**sh3glb2b, Endophilin-B2b isoform X6 in Danio rerio [A0A2R8QMQ9]**

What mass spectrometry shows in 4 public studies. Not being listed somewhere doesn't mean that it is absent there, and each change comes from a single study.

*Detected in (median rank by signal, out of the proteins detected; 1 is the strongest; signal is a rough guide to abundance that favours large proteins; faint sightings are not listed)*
* embryo  #1900 of 5700 (2 studies, 830 to 2900)
* PAC2 cells  #3500 of 6400 (1 study)
* larval trunk  #3800 of 6800 (1 study)